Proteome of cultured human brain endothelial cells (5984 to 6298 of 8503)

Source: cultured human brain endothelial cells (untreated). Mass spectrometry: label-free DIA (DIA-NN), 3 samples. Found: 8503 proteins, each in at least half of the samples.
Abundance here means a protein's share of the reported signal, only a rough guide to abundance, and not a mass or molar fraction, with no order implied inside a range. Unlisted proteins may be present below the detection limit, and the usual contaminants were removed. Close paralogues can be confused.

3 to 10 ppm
• ACP6, Lysophosphatidic acid phosphatase type 6
• ACTR6, Actin-related protein 6
• ACVR1, Activin receptor type-1
• AGPAT4, 1-acyl-sn-glycerol-3-phosphate acyltransferase delta
• AIRIM, AFG2-interacting ribosome maturation factor
• AKAP10, A-kinase anchor protein 10, mitochondrial
• ALG13, UDP-N-acetylglucosamine transferase subunit ALG13
• ALKBH1, Nucleic acid dioxygenase ALKBH1
• ALKBH8, tRNA (carboxymethyluridine(34)-5-O)-methyltransferase ALKBH8
• ALS2, Alsin
• AMOTL1, Angiomotin-like protein 1
• ANGPTL2, Angiopoietin-related protein 2
• ANKRD39, Ankyrin repeat domain-containing protein 39
• ANKRD40, Ankyrin repeat domain-containing protein 40
• ANKRD54, Ankyrin repeat domain-containing protein 54
• AP5B1, AP-5 complex subunit beta-1
• APBA3, Amyloid-beta A4 precursor protein-binding family A member 3
• APPL2, DCC-interacting protein 13-beta
• ARHGAP12, Rho GTPase-activating protein 12
• ARHGAP22, Rho GTPase-activating protein 22
• ARID2, AT-rich interactive domain-containing protein 2
• ARL6, ADP-ribosylation factor-like protein 6
• ARLN, Sarcoplasmic/endoplasmic reticulum calcium ATPase regulator ARLN
• ARMH3, Armadillo-like helical domain-containing protein 3
• ASAP3, Arf-GAP with SH3 domain, ANK repeat and PH domain-containing protein 3
• ASB6, Ankyrin repeat and SOCS box protein 6
• ASS1, Argininosuccinate synthase
• ATG12, Ubiquitin-like protein ATG12
• BAZ2A, Bromodomain adjacent to zinc finger domain protein 2A
• BCL7B, B-cell CLL/lymphoma 7 protein family member B
• BICD1, Protein bicaudal D homolog 1
• BLOC1S5, Biogenesis of lysosome-related organelles complex 1 subunit 5
• BLTP2, Bridge-like lipid transfer protein family member 2
• BORCS8, BLOC-1-related complex subunit 8
• BRD8, Bromodomain-containing protein 8
• BRPF1, Peregrin
• BUB1B, Mitotic checkpoint serine/threonine-protein kinase BUB1 beta
• C2orf69, Mitochondrial protein C2orf69
• CA13, Carbonic anhydrase 13
• CABLES1, CDK5 and ABL1 enzyme substrate 1
• CACTIN, Splicing factor Cactin
• CACUL1, CDK2-associated and cullin domain-containing protein 1
• CADM3, Cell adhesion molecule 3
• CARNMT1, Carnosine N-methyltransferase
• CASP9, Caspase-9
• CBX6, Chromobox protein homolog 6
• CCDC12, Coiled-coil domain-containing protein 12
• CCDC59, Thyroid transcription factor 1-associated protein 26
• CCDC85C, Coiled-coil domain-containing protein 85C
• CCDC88C, Protein Daple
• CCM2, Cerebral cavernous malformations 2 protein
• CD58, Lymphocyte function-associated antigen 3
• CDYL, Chromodomain Y-like protein
• CENPT, Centromere protein T
• CEP44, Centrosomal protein of 44 kDa
• CEP68, Centrosomal protein of 68 kDa
• CES2, Cocaine esterase
• CFAP298, Cilia- and flagella-associated protein 298
• CHAF1A, Chromatin assembly factor 1 subunit A
• CHAF1B, Chromatin assembly factor 1 subunit B
• CHEK1, Serine/threonine-protein kinase Chk1
• CHEK2, Serine/threonine-protein kinase Chk2
• CHKA, Choline kinase alpha
• CHN1, N-chimaerin
• CHST12, Carbohydrate sulfotransferase 12
• CIAO3, Cytosolic iron-sulfur assembly component 3
• CIT, Citron Rho-interacting kinase
• CIZ1, Cip1-interacting zinc finger protein
• CLEC2B, C-type lectin domain family 2 member B
• CLEC3B, Tetranectin
• CNEP1R1, Nuclear envelope phosphatase-regulatory subunit 1
• CNNM3, Metal transporter CNNM3
• CNOT4, CCR4-NOT transcription complex subunit 4
• CNOT8, CCR4-NOT transcription complex subunit 8
• COL6A2, Collagen alpha-2(VI) chain
• CPNE5, Copine-5
• CRIP1, Cysteine-rich protein 1
• CRTC2, CREB-regulated transcription coactivator 2
• CSNK1G3, Casein kinase I isoform gamma-3
• CSRP2, Cysteine and glycine-rich protein 2
• CTSS, Cathepsin S
• CUL7, Cullin-7
• CYB561A3, Lysosomal membrane ascorbate-dependent ferrireductase CYB561A3
• D2HGDH, D-2-hydroxyglutarate dehydrogenase, mitochondrial
• DAAM1, Disheveled-associated activator of morphogenesis 1
• DCAF1, DDB1- and CUL4-associated factor 1
• DDA1, DET1- and DDB1-associated protein 1
• DFFB, DNA fragmentation factor subunit beta
• DHRS11, Dehydrogenase/reductase SDR family member 11
• DHRS13, Dehydrogenase/reductase SDR family member 13
• DHX35, Probable ATP-dependent RNA helicase DHX35
• DLG5, Disks large homolog 5
• DNLZ, DNL-type zinc finger protein
• DPF3, Zinc finger protein DPF3
• DUSP11, RNA/RNP complex-1-interacting phosphatase
• EFCAB14, EF-hand calcium-binding domain-containing protein 14
• EFNB2, Ephrin-B2
• EHBP1L1, EH domain-binding protein 1-like protein 1
• ELP6, Elongator complex protein 6
• EMILIN1, EMILIN-1
• EPHX4, Epoxide hydrolase 4
• FAM111A, Serine protease FAM111A
• FAM210B, Protein FAM210B, mitochondrial
• FAM219A, Protein FAM219A
• FBXO11, F-box only protein 11
• FBXO21, F-box only protein 21
• FDX2, Ferredoxin-2, mitochondrial
• FEZ2, Fasciculation and elongation protein zeta-2
• FIG4, Polyphosphoinositide phosphatase
• FKRP, Ribitol 5-phosphate transferase FKRP
• FLCN, Folliculin
• FRY, Protein furry homolog
• FURIN, Furin
• FZD4, Frizzled-4
• GABBR2, Gamma-aminobutyric acid type B receptor subunit 2
• GALNT10, Polypeptide N-acetylgalactosaminyltransferase 10
• GAN, Gigaxonin
• GDF3, Growth/differentiation factor 3
• GIMAP2, GTPase IMAP family member 2
• GIMAP6, GTPase IMAP family member 6
• GMEB1, Glucocorticoid modulatory element-binding protein 1
• GORASP1, Golgi reassembly-stacking protein 1
• GPATCH4, G patch domain-containing protein 4
• GULP1, PTB domain-containing engulfment adapter protein 1
• HAUS1, HAUS augmin-like complex subunit 1
• HERC2, E3 ubiquitin-protein ligase HERC2
• HIRIP3, HIRA-interacting protein 3
• HMCN1, Hemicentin-1
• HMGN4, High mobility group nucleosome-binding domain-containing protein 4
• HPDL, 4-hydroxyphenylpyruvate dioxygenase-like protein
• HSP90AA5P, Putative heat shock protein HSP 90-alpha A5
• ID1, DNA-binding protein inhibitor ID-1
• IFT140, Intraflagellar transport protein 140 homolog
• IL4R, Interleukin-4 receptor subunit alpha
• INO80C, INO80 complex subunit C
• INTS6, Integrator complex subunit 6
• IP6K1, Inositol hexakisphosphate kinase 1
• ISCA1, Iron-sulfur cluster assembly 1 homolog, mitochondrial
• ITPKC, Inositol-trisphosphate 3-kinase C
• ITPR1, Inositol 1,4,5-trisphosphate-gated calcium channel ITPR1
• KBTBD7, Kelch repeat and BTB domain-containing protein 7
• KCTD15, BTB/POZ domain-containing protein KCTD15
• KCTD9, BTB/POZ domain-containing protein KCTD9
• KHDC4, KH homology domain-containing protein 4
• KHNYN, Protein KHNYN
• KIF14, Kinesin-like protein KIF14
• KMT2D, Histone-lysine N-methyltransferase 2D
• KNOP1, Lysine-rich nucleolar protein 1
• LATS2, Serine/threonine-protein kinase LATS2
• LDB2, LIM domain-binding protein 2
• LMCD1, LIM and cysteine-rich domains protein 1
• LRRC1, Leucine-rich repeat-containing protein 1
• MAP1A, Microtubule-associated protein 1A
• MARS2, Methionine--tRNA ligase, mitochondrial
• MAU2, MAU2 chromatid cohesion factor homolog
• MED11, Mediator of RNA polymerase II transcription subunit 11
• MED13, Mediator of RNA polymerase II transcription subunit 13
• MED21, Mediator of RNA polymerase II transcription subunit 21
• MED22, Mediator of RNA polymerase II transcription subunit 22
• MED27, Mediator of RNA polymerase II transcription subunit 27
• MEF2C, Myocyte-specific enhancer factor 2C
• METTL2A, tRNA N(3)-cytidine methyltransferase METTL2A
• METTL2B/METTL2A, tRNA N(3)-cytidine methyltransferase METTL2B
• MGAT4A, Alpha-1,3-mannosyl-glycoprotein 4-beta-N-acetylglucosaminyltransferase A
• MGAT4B, Alpha-1,3-mannosyl-glycoprotein 4-beta-N-acetylglucosaminyltransferase B
• MICU2, Calcium uptake protein 2, mitochondrial
• MKNK1, MAP kinase-interacting serine/threonine-protein kinase 1
• MRM1, rRNA methyltransferase 1, mitochondrial
• MSMO1, Methylsterol monooxygenase 1
• MTCL1, Microtubule cross-linking factor 1
• MTERF4, Transcription termination factor 4, mitochondrial
• MUL1, Mitochondrial ubiquitin ligase activator of NFKB 1
• MYO1G/MYO1D, Unconventional myosin-Ig
• MYRIP, Rab effector MyRIP
• N4BP1, NEDD4-binding protein 1
• NAA38, N-alpha-acetyltransferase 38, NatC auxiliary subunit
• NAAA, N-acylethanolamine-hydrolyzing acid amidase
• NADK, NAD kinase
• NANP, N-acylneuraminate-9-phosphatase
• NBR1, Next to BRCA1 gene 1 protein
• NCAPG2, Condensin-2 complex subunit G2
• NEK3, Serine/threonine-protein kinase Nek3
• NHEJ1, Non-homologous end-joining factor 1
• NHLRC3, NHL repeat-containing protein 3
• NHSL3, NHS-like protein 3
• NKTR, NK-tumor recognition protein
• NOL8, Nucleolar protein 8
• NRGN, Neurogranin
• NSD2, Histone-lysine N-methyltransferase NSD2
• NSMCE3, Non-structural maintenance of chromosomes element 3 homolog
• NSMCE4A, Non-structural maintenance of chromosomes element 4 homolog A
• NT5DC3, 5'-nucleotidase domain-containing protein 3
• NUDT15, Nucleotide triphosphate diphosphatase NUDT15
• OGFOD3, 2-oxoglutarate and iron-dependent oxygenase domain-containing protein 3
• ORC4, Origin recognition complex subunit 4
• ORC5, Origin recognition complex subunit 5
• OSBPL6, Oxysterol-binding protein-related protein 6
• PCBP4, Poly(rC)-binding protein 4
• PCDHGB7, Protocadherin gamma-B7
• PCTP, Phosphatidylcholine transfer protein
• PDE4D, 3',5'-cyclic-AMP phosphodiesterase 4D
• PDE8A, High affinity cAMP-specific and IBMX-insensitive 3',5'-cyclic phosphodiesterase 8A
• PDF, Peptide deformylase, mitochondrial
• PIAS4, E3 SUMO-protein ligase PIAS4
• PLEKHG5, Pleckstrin homology domain-containing family G member 5
• PLPP6, Polyisoprenoid diphosphate/phosphate phosphohydrolase PLPP6
• POGK, Pogo transposable element with KRAB domain
• POLE3, DNA polymerase epsilon subunit 3
• POLE4, DNA polymerase epsilon subunit 4
• POLG, DNA polymerase subunit gamma-1
• POLR3G, DNA-directed RNA polymerase III subunit RPC7
• POLR3K, DNA-directed RNA polymerase III subunit RPC10
• POLRMT, DNA-directed RNA polymerase, mitochondrial
• POP5, Ribonuclease P/MRP protein subunit POP5
• PRAG1, Inactive tyrosine-protein kinase PRAG1
• PRKRIP1, PRKR-interacting protein 1
• PRPF18, Pre-mRNA-splicing factor 18
• PRXL2C, Peroxiredoxin-like 2C
• PSMB10, Proteasome subunit beta type-10
• PTPRD, Receptor-type tyrosine-protein phosphatase delta
• PUS3, tRNA pseudouridine(38/39) synthase
• RAB30, Ras-related protein Rab-30
• RACGAP1, Rac GTPase-activating protein 1
• RALGPS2, Ras-specific guanine nucleotide-releasing factor RalGPS2
• RAPGEF6, Rap guanine nucleotide exchange factor 6
• RASAL2, Ras GTPase-activating protein nGAP
• RBMX2, RNA-binding motif protein, X-linked 2
• RBPMS2/RBPMS, RNA-binding protein with multiple splicing 2
• REEP4, Receptor expression-enhancing protein 4
• REXO4, RNA exonuclease 4
• RFLNA, Refilin-A
• RGP1, RAB6A-GEF complex partner protein 2
• RIPK3, Receptor-interacting serine/threonine-protein kinase 3
• RNF113A, E3 ubiquitin-protein ligase RNF113A
• RNF169, E3 ubiquitin-protein ligase RNF169
• RPUSD2, Pseudouridylate synthase RPUSD2
• RUFY3, Protein RUFY3
• SDR39U1, Epimerase family protein SDR39U1
• SECISBP2L, Selenocysteine insertion sequence-binding protein 2-like
• SERPING1, Plasma protease C1 inhibitor
• SETD2, Histone-lysine N-methyltransferase SETD2
• SETDB1, Histone-lysine N-methyltransferase SETDB1
• SETMAR, Histone-lysine N-methyltransferase SETMAR
• SGSM3, Small G protein signaling modulator 3
• SH3PXD2A, SH3 and PX domain-containing protein 2A
• SH3RF1, E3 ubiquitin-protein ligase SH3RF1
• SH3TC1, SH3 domain and tetratricopeptide repeat-containing protein 1
• SIRT3, NAD-dependent protein deacetylase sirtuin-3, mitochondrial
• SLC19A1, Reduced folate transporter
• SLC26A11, Sodium-independent sulfate anion transporter
• SLC2A6, Solute carrier family 2, facilitated glucose transporter member 6
• SLC35B1, Solute carrier family 35 member B1
• SLC39A11, Zinc transporter ZIP11
• SLC9A6, Sodium/hydrogen exchanger 6
• SNIP1, Smad nuclear-interacting protein 1
• SNX15, Sorting nexin-15
• SNX24, Sorting nexin-24
• SOS1, Son of sevenless homolog 1
• SOX7, Transcription factor SOX-7
• SP3, Transcription factor Sp3
• SPINDOC, Spindlin interactor and repressor of chromatin-binding protein
• SPPL2B, Signal peptide peptidase-like 2B
• SRGAP1, SLIT-ROBO Rho GTPase-activating protein 1
• SSBP3, Single-stranded DNA-binding protein 3
• ST3GAL2, CMP-N-acetylneuraminate-beta-galactosamide-alpha-2,3-sialyltransferase 2
• ST7, Suppressor of tumorigenicity 7 protein
• STARD5, StAR-related lipid transfer protein 5
• STOML1, Stomatin-like protein 1
• STX11, Syntaxin-11
• STX17, Syntaxin-17
• SUMO3, Small ubiquitin-related modifier 3
• SUPT7L, STAGA complex 65 subunit gamma
• SVBP, Small vasohibin-binding protein
• TAF6, Transcription initiation factor TFIID subunit 6
• TANGO6, Transport and Golgi organization protein 6 homolog
• TBC1D22B, TBC1 domain family member 22B
• TBC1D8, TBC1 domain family member 8
• TECPR2, Tectonin beta-propeller repeat-containing protein 2
• TENT4B, Terminal nucleotidyltransferase 4B
• TFPT, TCF3 fusion partner
• THNSL1, Threonine synthase-like 1
• TM7SF2, Delta(14)-sterol reductase TM7SF2
• TMEM44, Transmembrane protein 44
• TMEM9B, Transmembrane protein 9B
• TMLHE, Trimethyllysine dioxygenase, mitochondrial
• TNFRSF1A, Tumor necrosis factor receptor superfamily member 1A
• TREX1, Three-prime repair exonuclease 1
• TRIM27, Zinc finger protein RFP
• TRIM44, Tripartite motif-containing protein 44
• TRIT1, tRNA dimethylallyltransferase
• TRMT10A, tRNA methyltransferase 10 homolog A
• TRPM4, Transient receptor potential cation channel subfamily M member 4
• TSR3, 18S rRNA aminocarboxypropyltransferase
• TTC13, Tetratricopeptide repeat protein 13
• TTK, Dual specificity protein kinase TTK
• TUBA8, Tubulin alpha-8 chain
• TUBB1, Tubulin beta-1 chain
• TYW5, tRNA wybutosine-synthesizing protein 5
• UBAC1, Ubiquitin-associated domain-containing protein 1
• USP34, Ubiquitin carboxyl-terminal hydrolase 34
• VCAN, Versican core protein
• VEPH1, Ventricular zone-expressed PH domain-containing protein homolog 1
• VEZF1, Vascular endothelial zinc finger 1
• VRK3, Serine/threonine-protein kinase VRK3
• VWA8, von Willebrand factor A domain-containing protein 8
• WIPI1, WD repeat domain phosphoinositide-interacting protein 1
• WWC3, Protein WWC3
• YEATS4, YEATS domain-containing protein 4
• ZBTB7A, Zinc finger and BTB domain-containing protein 7A
• ZCRB1, Zinc finger CCHC-type and RNA-binding motif-containing protein 1
• ZEB2, Zinc finger E-box-binding homeobox 2
• ZFC3H1, Zinc finger C3H1 domain-containing protein
• ZGPAT, Zinc finger CCCH-type with G patch domain-containing protein
• ZNF593, Zinc finger protein 593
• ZNHIT6, Box C/D snoRNA protein 1